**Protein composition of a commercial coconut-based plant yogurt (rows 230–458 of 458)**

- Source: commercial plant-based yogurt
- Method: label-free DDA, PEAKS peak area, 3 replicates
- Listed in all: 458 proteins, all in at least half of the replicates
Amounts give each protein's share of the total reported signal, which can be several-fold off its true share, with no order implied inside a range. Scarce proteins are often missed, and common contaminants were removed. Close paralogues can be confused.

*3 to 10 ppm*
ATP synthase subunit alpha (atpA) [A0A0J6TQ18] from Lacticaseibacillus rhamnosus; ATP synthase subunit beta (atpD) [A0A807RPA4] from Lacticaseibacillus rhamnosus; Cold-shock protein (BGK71_05150) [A0A0D6U4B7] from Lacticaseibacillus rhamnosus; Helix-turn-helix domain-containing protein (BGK71_10140) [A0A0D6U5T3] from Lacticaseibacillus rhamnosus; Uncharacterized protein (BGK71_10895) [A0A0E3CL48] from Lacticaseibacillus rhamnosus; Large ribosomal subunit assembly factor BipA (bipA) [A0A179XS54] from Lacticaseibacillus rhamnosus; Phage immunity protein (CCE29_01505) [A0A5P5ZAJ3] from Lacticaseibacillus rhamnosus; FAD-dependent oxidoreductase (CCE29_04720) [A0A179WYC2] from Lacticaseibacillus rhamnosus; CHAP domain-containing protein (CCE29_07040) [A0A180C7B5] from Lacticaseibacillus rhamnosus; Heavy metal translocating P-type ATPase (CCE29_07960) [A0A807RQZ4] from Lacticaseibacillus rhamnosus; Aminopeptidase (CCE29_10345) [A0A0D6U7B4] from Lacticaseibacillus rhamnosus; Universal stress protein (CCE29_11310) [A0A839HPL4] from Lacticaseibacillus rhamnosus; ATP-dependent Clp protease ATP-binding subunit (CCE29_11880) [A0A807RUI1] from Lacticaseibacillus rhamnosus; Amino acid ABC transporter ATP-binding protein (CCE29_11995) [A0A1Y0DZ67] from Lacticaseibacillus rhamnosus; ATP-dependent Clp protease ATP-binding subunit (CCE29_13010) [A0A807RTC9] from Lacticaseibacillus rhamnosus; Enoyl-[acyl-carrier-protein] reductase (COCNU_01G011650) [A0A8K0HV34] from Cocos nucifera; Putative Leucine-rich repeat extensin-like protein 4 (COCNU_02G000470) [A0A8K0MWD8] from Cocos nucifera; Nucleosome assembly protein 1-like 2 (COCNU_02G000830) [A0A8K0HXU6] from Cocos nucifera; Profilin (COCNU_02G001100) [A0A8K0MW92] from Cocos nucifera; Plasma membrane-associated cation-binding protein 1 (COCNU_02G003970) [A0A8K0HY99] from Cocos nucifera.
Putative TLC domain-containing protein (COCNU_02G013090) [A0A8K0MX56] from Cocos nucifera; Oil body-associated protein 1A-like (COCNU_02G015410) [A0A8K0I175] from Cocos nucifera; Competence regulatory protein ComQ (COCNU_03G004060) [A0A8K0MXZ7] from Cocos nucifera; Small ribosomal subunit protein uS2 (COCNU_03G005020) [A0A8K0I264] from Cocos nucifera; Malic enzyme (COCNU_03G014800) [A0A8K0I4R6] from Cocos nucifera; Putative Syntaxin-81 (COCNU_04G000860) [A0A8K0I4G2] from Cocos nucifera; Em protein H5 (COCNU_04G013800) [A0A8K0I7X9] from Cocos nucifera; Glycine-rich RNA-binding protein GRP1A-like (COCNU_05G001110) [A0A8K0I7D7] from Cocos nucifera; Small ribosomal subunit protein uS2 (COCNU_05G008110) [A0A8K0N1K3] from Cocos nucifera; 3 4-dihydroxy-2-butanone kinase (COCNU_05G009240) [A0A8K0IAH7] from Cocos nucifera; Malate dehydrogenase (COCNU_06G002690) [A0A8K0IAH8] from Cocos nucifera; Oil body-associated protein 2B (COCNU_06G003870) [A0A8K0IA13] from Cocos nucifera; Aspartic proteinase oryzasin-1 (COCNU_06G006970) [A0A8K0N2F5] from Cocos nucifera; Protein usf-like (COCNU_06G008380) [A0A8K0IB72] from Cocos nucifera; Tubulin alpha chain (COCNU_06G014220) [A0A8K0IC40] from Cocos nucifera; Serpin-ZXA (COCNU_06G017630) [A0A8K0N3X9] from Cocos nucifera; Glutamate/phenylalanine/leucine/valine/L-tryptophan dehydrogenase C-terminal domain-containing protein (COCNU_06G020720) [A0A8K0IDE7] from Cocos nucifera; Cytochrome b5 (COCNU_07G006480) [A0A8K0IEV4] from Cocos nucifera; Membrane steroid-binding protein 1 (COCNU_07G012260) [A0A8K0N5U7] from Cocos nucifera; 14-3-3-like protein (COCNU_08G001870) [A0A8K0IH40] from Cocos nucifera.
Small ribosomal subunit protein uS2 (COCNU_08G003030) [A0A8K0N6G4] from Cocos nucifera; Granule-bound starch synthase 1 chloroplastic/amyloplastic (COCNU_08G005950) [A0A8K0IHR4] from Cocos nucifera; Proteasome subunit alpha type (COCNU_08G008720) [A0A8K0N6F4] from Cocos nucifera; UTP--glucose-1-phosphate uridylyltransferase (COCNU_08G009580) [A0A8K0IIY6] from Cocos nucifera; Pyruvate kinase (COCNU_08G009900) [A0A8K0II40] from Cocos nucifera; Stem-specific protein TSJT1-like (COCNU_08G010020) [A0A8K0IJX9] from Cocos nucifera; Protein DJ-1 (COCNU_09G005940) [A0A8K0IKG6] from Cocos nucifera; Stem-specific protein TSJT1 (COCNU_09G007090) [A0A8K0N818] from Cocos nucifera; Cell division cycle protein 48 (COCNU_09G008680) [A0A8K0IM48] from Cocos nucifera; quinol--cytochrome-c reductase (COCNU_11G003990) [A0A8K0IN78] from Cocos nucifera; Guanosine nucleotide diphosphate dissociation inhibitor (COCNU_11G004970) [A0A8K0IP59] from Cocos nucifera; Heat shock protein 81-3 (COCNU_11G006660) [A0A8K0IQS3] from Cocos nucifera; Enoyl-[acyl-carrier-protein] reductase (COCNU_11G007180) [A0A8K0N8Y4] from Cocos nucifera; Putative Biotin carboxylase 1 chloroplastic (COCNU_11G013660) [A0A8K0IQK5] from Cocos nucifera; Putative Calreticulin (COCNU_12G003070) [A0A8K0ISS2] from Cocos nucifera; Small ribosomal subunit protein uS2 (COCNU_13G002070) [A0A8K0ISA9] from Cocos nucifera; Putative Long chain acyl-CoA synthetase 3 (COCNU_14G000210) [A0A8K0IU88] from Cocos nucifera; Elongation factor 2 (COCNU_14G002940) [A0A8K0NBH4] from Cocos nucifera; UDP-arabinopyranose mutase (COCNU_14G011370) [A0A8K0IW17] from Cocos nucifera; Nascent polypeptide-associated complex subunit alpha-like protein 1 (COCNU_16G002790) [A0A8K0IXW7] from Cocos nucifera.
DEAD-box ATP-dependent RNA helicase CshA (cshA) [A0A0D6U556] from Lacticaseibacillus rhamnosus; ATP-dependent zinc metalloprotease FtsH (ftsH) [A0A179XEP5] from Lacticaseibacillus rhamnosus; Elongation factor G (fusA) [Q1GBM0] from Lactobacillus delbrueckii; Glutamate--tRNA ligase (gltX) [A0A0D6U577] from Lacticaseibacillus rhamnosus; 6-phosphogluconate dehydrogenase decarboxylating (gndA) [A0A2A5L6Z9] from Lacticaseibacillus rhamnosus; Transcription elongation factor GreA (greA) [A0A0E3CRS6] from Lacticaseibacillus rhamnosus; Co-chaperonin GroES (groES) [Q5M671] from Streptococcus thermophilus; dITP/XTP pyrophosphatase (Ldb1600) [Q1G954] from Lactobacillus delbrueckii; L-lactate dehydrogenase (ldh) [Q5M3T6] from Streptococcus thermophilus; Methyl-accepting chemotaxis-like protein (LSEI_0805) [Q03AY1] from Lacticaseibacillus paracasei; Amino acid ABC transporter ATP-binding protein PAAT family (LSEI_2022) [Q036U5] from Lacticaseibacillus paracasei; NH(3)-dependent NAD(+) synthetase (nadE) [Q037P8] from Lacticaseibacillus paracasei; N-acetylglucosamine-6-phosphate deacetylase (nagA) [A0A0E3D1K6] from Lacticaseibacillus rhamnosus; Small ribosomal subunit protein uS2c (Os03g0402400) [A0A0P0VYK0] from Oryza sativa; Os07g0206500 protein (Os07g0206500) [Q6ZIX4] from Oryza sativa; Small ribosomal subunit protein uS2 (OsI_10272) [A2XD89] from Oryza sativa; Small ribosomal subunit protein uS2 (OsI_11954) [A2XHR6] from Oryza sativa; Fructose-bisphosphate aldolase (OsI_16195) [A2XUB6] from Oryza sativa; Glyceraldehyde-3-phosphate dehydrogenase (OsI_24036) [A2YFZ4] from Oryza sativa; Tubulin alpha chain (OsI_26583) [A2YMX5] from Oryza sativa.
Small ribosomal subunit protein uS2 (OsI_26872) [A2YNQ0] from Oryza sativa; Glucose-1-phosphate adenylyltransferase (OsI_28901) [A2YU91] from Oryza sativa; Profilin (OsI_33063) [A2Z5Y9] from Oryza sativa; alanine transaminase (OsI_33417) [B8BGM4] from Oryza sativa; Protein disulfide-isomerase (OsI_35452) [A2ZCE6] from Oryza sativa; Uncharacterized protein (OsI_37938) [B8BP25] from Oryza sativa; Phosphoglycerate kinase (pgk) [Q1GB26] from Lactobacillus delbrueckii; Pyruvate, phosphate dikinase 1, chloroplastic (PPDK1) [Q6AVA8] from Oryza sativa; Ribosome hibernation promoting factor (raiA) [A0A0D6UBL9] from Lacticaseibacillus rhamnosus; Large ribosomal subunit protein uL3 (rplC) [A0A0E3D3B9] from Lacticaseibacillus rhamnosus; Large ribosomal subunit protein uL15 (rplO) [A0A0E3CNH0] from Lacticaseibacillus rhamnosus; Large ribosomal subunit protein uL16 (rplP) [A0A0D6U8P4] from Lacticaseibacillus rhamnosus; Large ribosomal subunit protein bL17 (rplQ) [Q1GBJ1] from Lactobacillus delbrueckii; Large ribosomal subunit protein uL18 (rplR) [Q1GBK2] from Lactobacillus delbrueckii; Large ribosomal subunit protein bL19 (rplS) [Q038K1] from Lacticaseibacillus paracasei; Large ribosomal subunit protein uL22 (rplV) [Q034Y8] from Lacticaseibacillus paracasei; Large ribosomal subunit protein uL22 (rplV) [Q1GBL3] from Lactobacillus delbrueckii; Large ribosomal subunit protein uL23 (rplW) [Q1GBL6] from Lactobacillus delbrueckii; Large ribosomal subunit protein uL29 (rpmC) [Q034Z1] from Lacticaseibacillus paracasei; Large ribosomal subunit protein bL31B (rpmE2) [Q1GBQ0] from Lactobacillus delbrueckii.
DNA-directed RNA polymerase subunit alpha (rpoA) [A0A0E3CQ94] from Lacticaseibacillus rhamnosus; DNA-directed RNA polymerase subunit beta (rpoB) [Q034X0] from Lacticaseibacillus paracasei; DNA-directed RNA polymerase subunit epsilon (rpoY) [A0A0E3CNY1] from Lacticaseibacillus rhamnosus; Small ribosomal subunit protein uS2 (rpsB) [Q1G9N6] from Lactobacillus delbrueckii; Small ribosomal subunit protein uS9 (rpsI) [A0A0E3CPJ8] from Lacticaseibacillus rhamnosus; Small ribosomal subunit protein uS9 (rpsI) [Q1GBI5] from Lactobacillus delbrueckii; Small ribosomal subunit protein uS10 (rpsJ) [Q5FM91] from Lactobacillus acidophilus; Uracil phosphoribosyltransferase (upp) [A0A2A5L8Z2] from Lacticaseibacillus rhamnosus.

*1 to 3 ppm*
Aldehyde-alcohol dehydrogenase (adhE) [A0A5P5ZAC9] from Lacticaseibacillus rhamnosus; Asparagine--tRNA ligase (asnS) [A0A5P5ZBP1] from Lacticaseibacillus rhamnosus; ATP synthase subunit delta (atpH) [A0A807RL50] from Lacticaseibacillus rhamnosus; Glycosyltransferase (BGK71_05235) [A0A0J7A2G0] from Lacticaseibacillus rhamnosus; ABC transporter ATP-binding protein (BGK71_07465) [A0A179XRN4] from Lacticaseibacillus rhamnosus; FMN-binding domain-containing protein (BGK71_10575) [A0A0E3CLJ0] from Lacticaseibacillus rhamnosus; L-lactate dehydrogenase (BGK71_12205) [A0A0E3CQ27] from Lacticaseibacillus rhamnosus; PTS fructose transporter subunit IIC (CCE29_00100) [A0A179X3F8] from Lacticaseibacillus rhamnosus; Dihydrolipoamide acetyltransferase component of pyruvate dehydrogenase complex (CCE29_00275) [A0A807RLM5] from Lacticaseibacillus rhamnosus; 2-oxoisovalerate dehydrogenase (CCE29_00280) [A0A0J6XAF0] from Lacticaseibacillus rhamnosus; ABC transporter substrate-binding protein (CCE29_02260) [A0A5P5ZAV2] from Lacticaseibacillus rhamnosus; ABC transporter substrate-binding protein (CCE29_03750) [A0A807RQK1] from Lacticaseibacillus rhamnosus; Hsp20 family protein (CCE29_03810) [A0A2A5L8N0] from Lacticaseibacillus rhamnosus; Aminopeptidase (CCE29_04420) [A0A807RP82] from Lacticaseibacillus rhamnosus; Iron-sulfur cluster biosynthesis family protein (CCE29_07950) [A0A807RQ77] from Lacticaseibacillus rhamnosus; Alpha/beta hydrolase (CCE29_12525) [A0A180A0F0] from Lacticaseibacillus rhamnosus; Aminotransferase (CCE29_14730) [A0A179W922] from Lacticaseibacillus rhamnosus.
ATP-dependent proteinase ATP-binding subunit (clpL) [Q5M324] from Streptococcus thermophilus; 26S proteasome regulatory subunit 6A (COCNU_01G005430) [A0A8K0HUC1] from Cocos nucifera; Fasciclin-like arabinogalactan protein 2 (COCNU_01G006180) [A0A8K0HUG2] from Cocos nucifera; Nitrile-specifier protein 5 (COCNU_01G006190) [A0A8K0HU84] from Cocos nucifera; Putative Villin-3 (COCNU_01G008370) [A0A8K0HV30] from Cocos nucifera; inositol-3-phosphate synthase (COCNU_02G007310) [A0A8K0HZM2] from Cocos nucifera; Small ribosomal subunit protein uS7c (COCNU_02G015210) [A0A8K0I074] from Cocos nucifera; Putative myosin-9 (COCNU_02G018670) [A0A8K0I1C7] from Cocos nucifera; mannose-6-phosphate isomerase (COCNU_03G008880) [A0A8K0MYU5] from Cocos nucifera; Clathrin heavy chain (COCNU_04G003360) [A0A8K0MZG3] from Cocos nucifera; Vacuolar-sorting receptor 1 (COCNU_04G004530) [A0A8K0I618] from Cocos nucifera; Carboxypeptidase (COCNU_04G015010) [A0A8K0I772] from Cocos nucifera; Putative nucleoredoxin 1-1 (COCNU_05G008380) [A0A8K0I9S4] from Cocos nucifera; Mitochondrial outer membrane protein porin 1 (COCNU_06G001320) [A0A8K0I9J3] from Cocos nucifera; Ras-related protein RIC1 (COCNU_06G002290) [A0A8K0IAL6] from Cocos nucifera; Putative Bifunctional nuclease 2 (COCNU_06G008800) [A0A8K0IB76] from Cocos nucifera; Aconitate hydratase (COCNU_06G011890) [A0A8K0ICE6] from Cocos nucifera.
Plasma membrane ATPase (COCNU_06G013530) [A0A8K0IBW8] from Cocos nucifera; Pyruvate kinase (COCNU_06G015290) [A0A8K0ICX3] from Cocos nucifera; UDP-arabinopyranose mutase (COCNU_06G015840) [A0A8K0N3N0] from Cocos nucifera; Putative CSC1-like protein ERD4 (COCNU_06G020030) [A0A8K0N479] from Cocos nucifera; Putative serine protease EDA2 (COCNU_07G006250) [A0A8K0N4M9] from Cocos nucifera; adenylate kinase (COCNU_08G000490) [A0A8K0N582] from Cocos nucifera; VWFA domain-containing protein (COCNU_08G003720) [A0A8K0IIQ2] from Cocos nucifera; Malate dehydrogenase (COCNU_09G010160) [A0A8K0IKZ9] from Cocos nucifera; Desiccation-related protein (COCNU_11G004980) [A0A8K0INM7] from Cocos nucifera; 40S ribosomal protein S16 (COCNU_11G007820) [A0A8K0IPM4] from Cocos nucifera; Citrate synthase (COCNU_11G010380) [A0A8K0IPQ2] from Cocos nucifera; Myosin-9 (COCNU_12G001020) [A0A8K0NA30] from Cocos nucifera; Proteasome subunit alpha type (COCNU_13G001780) [A0A8K0ISZ0] from Cocos nucifera; alanine transaminase (COCNU_13G001790) [A0A8K0NAZ4] from Cocos nucifera; Glucose-6-phosphate isomerase (COCNU_13G003770) [A0A8K0NBC3] from Cocos nucifera; DNA damage-repair/toleration protein DRT102 (COCNU_14G005830) [A0A8K0IV20] from Cocos nucifera; Pyruvate kinase (COCNU_14G011650) [A0A8K0NCY0] from Cocos nucifera.
Patellin-1 (COCNU_15G002800) [A0A8K0IWR7] from Cocos nucifera; phosphoribosylamine--glycine ligase (COCNU_15G003760) [A0A8K0IWX8] from Cocos nucifera; Cysteine synthase (cysK) [A0A2A5L855] from Lacticaseibacillus rhamnosus; Fructose-bisphosphate aldolase 3, cytoplasmic (FBA3) [Q5N725] from Oryza sativa; Formate--tetrahydrofolate ligase (fhs) [A0A179Z0J4] from Lacticaseibacillus rhamnosus; Glyceraldehyde-3-phosphate dehydrogenase, cytosolic (GAPC) [A2YQT7] from Oryza sativa; Starch synthase chloroplastic/amyloplastic (GBSSII) [B8B5F4] from Oryza sativa; Bifunctional protein GlmU (glmU) [A0A0J6X704] from Lacticaseibacillus rhamnosus; Glutamine synthetase (glnA) [Q1G9D7] from Lactobacillus delbrueckii; DNA-binding protein HU (hlbA) [Q1GAJ8] from Lactobacillus delbrueckii; Translation initiation factor IF-2 (infB) [A0A5P5ZCN3] from Lacticaseibacillus rhamnosus; Translation initiation factor IF-3 (infC) [A0A0E3D3X0] from Lacticaseibacillus rhamnosus; Glyceraldehyde-3-phosphate dehydrogenase (LBA0698) [Q5FL51] from Lactobacillus acidophilus; Leucine--tRNA ligase (leuS) [A0A5P5Z9V9] from Lacticaseibacillus rhamnosus; Heat shock cognate 70 kDa protein putative expressed (LOC_Os03g16920) [Q10NA1] from Oryza sativa; phosphoglucomutase (alpha-D-glucose-1 6-bisphosphate-dependent) (LOC_Os03g50480) [Q9AUQ4] from Oryza sativa; Nucleoside diphosphate kinase (LOC_Os12g36194) [Q0IMS5] from Oryza sativa.
Acetoin dehydrogenase complex E1 component beta subunit (LSEI_1306) [Q039N5] from Lacticaseibacillus paracasei; ATP-binding subunit of Clp protease and DnaK/DnaJ chaperones (LSEI_2048) [Q036R9] from Lacticaseibacillus paracasei; UDP-N-acetylmuramate--L-alanine ligase (murC) [A0A179W6I0] from Lacticaseibacillus rhamnosus; Transcription termination/antitermination protein NusA (nusA) [A0A0J6ULK9] from Lacticaseibacillus rhamnosus; Os06g0173100 protein (Os06g0173100) [Q5SNC0] from Oryza sativa; Pyruvate kinase (Os07g0181000) [Q0D867] from Oryza sativa; Small ribosomal subunit protein uS7c (OsI_00008) [A2WJL4] from Oryza sativa; Glyceraldehyde-3-phosphate dehydrogenase (OsI_07948) [B8AF09] from Oryza sativa; D-3-phosphoglycerate dehydrogenase (OsI_17701) [A2XYC2] from Oryza sativa; Bifunctional inhibitor/plant lipid transfer protein/seed storage helical domain-containing protein (OsI_20488) [A2Y665] from Oryza sativa; Pyruvate kinase (OsI_25125) [B8B7Z2] from Oryza sativa; Germin-like protein (OsI_28081) [A2YRY3] from Oryza sativa; ATP-dependent 6-phosphofructokinase (PFK) [A0A8K0N316] from Cocos nucifera; Probable manganese-dependent inorganic pyrophosphatase (ppaC) [Q1GAB5] from Lactobacillus delbrueckii; Foldase protein PrsA (prsA) [A0A0D6UDC7] from Lacticaseibacillus rhamnosus; Ribulose bisphosphate carboxylase large chain (rbcL) [P0C511] from Oryza sativa; Large ribosomal subunit protein uL5 (rplE) [Q1GBK6] from Lactobacillus delbrueckii.
Large ribosomal subunit protein bL21 (rplU) [A0A0D6UE79] from Lacticaseibacillus rhamnosus; DNA-directed RNA polymerase subunit beta' (rpoC) [A0A0J6U3I0] from Lacticaseibacillus rhamnosus; Serine--tRNA ligase (serS) [A0A807RTS6] from Lacticaseibacillus rhamnosus; General stress protein Gls24 family (stu1986) [Q5M266] from Streptococcus thermophilus; Trigger factor (tig) [Q1GAP9] from Lactobacillus delbrueckii; Elongation factor Ts (tsf) [A0A2A5L7B6] from Lacticaseibacillus rhamnosus; Ribosome-binding ATPase YchF (ychF) [A0A807RQ17] from Lacticaseibacillus rhamnosus.

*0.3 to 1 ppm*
Phosphoglucomutase (CCE29_02430) [A0A5P5ZAV7] from Lacticaseibacillus rhamnosus; ATP citrate synthase (COCNU_01G001110) [A0A8K0HSG0] from Cocos nucifera; Ras-related protein RABB1c (COCNU_01G013170) [A0A8K0HVZ6] from Cocos nucifera; 5-methyltetrahydropteroyltriglutamate--homocysteine S-methyltransferase (COCNU_03G000470) [A0A8K0MXV5] from Cocos nucifera; Histone H2A (COCNU_03G001590) [A0A8K0I2F4] from Cocos nucifera; Serine/threonine-protein phosphatase (COCNU_03G004760) [A0A8K0I1X1] from Cocos nucifera; V-type proton ATPase subunit B2 (COCNU_03G015480) [A0A8K0MZG1] from Cocos nucifera; Vacuolar proton pump subunit B (COCNU_06G001660) [A0A8K0IAQ7] from Cocos nucifera; Glutaredoxin-dependent peroxiredoxin (COCNU_06G005390) [A0A8K0IB14] from Cocos nucifera; Aspartate aminotransferase (COCNU_06G005510) [A0A8K0IBB1] from Cocos nucifera; Endoplasmin (COCNU_08G008630) [A0A8K0IIR9] from Cocos nucifera; Ras-related protein RABB1c (COCNU_11G006190) [A0A8K0IP32] from Cocos nucifera; Universal stress protein PHOS32 (COCNU_12G003970) [A0A8K0ISY1] from Cocos nucifera; V-type proton ATPase subunit B2 (COCNU_14G000060) [A0A8K0IU74] from Cocos nucifera; Universal stress protein PHOS32 (COCNU_14G006880) [A0A8K0IV70] from Cocos nucifera; Inosine-5'-monophosphate dehydrogenase (guaB) [A0A0J6V8Q3] from Lacticaseibacillus rhamnosus; DNA gyrase subunit A (gyrA) [Q03D50] from Lacticaseibacillus paracasei.
phosphate acetyltransferase (LSEI_0996) [Q03AI0] from Lacticaseibacillus paracasei; Pyruvate kinase (LSEI_1365) [Q039H9] from Lacticaseibacillus paracasei; phosphoglycerate mutase (2 3-diphosphoglycerate-independent) (OsI_20375) [B8AZB8] from Oryza sativa; Nucleoside diphosphate kinase (OsI_34670) [A2ZAA7] from Oryza sativa; 2-isopropylmalate synthase (OsI_35067) [B8BJ19] from Oryza sativa; 2-isopropylmalate synthase (OsI_37410) [B8BLZ1] from Oryza sativa; phosphate acetyltransferase (pta) [A0A5P5ZA80] from Lacticaseibacillus rhamnosus; Bifunctional purine biosynthesis protein PurH (purH) [A0A0M2G5V7] from Lacticaseibacillus rhamnosus; Adenosylcobalamin-dependent ribonucleoside-triphosphate reductase (rtpR) [Q1G7W2] from Lactobacillus delbrueckii; Uracil phosphoribosyltransferase (upp) [Q1GAX2] from Lactobacillus delbrueckii.

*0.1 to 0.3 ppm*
DNA-binding protein HU (hstH) [Q5M400] from Streptococcus thermophilus; Pyruvate kinase (kpyK) [Q5FKG5] from Lactobacillus acidophilus.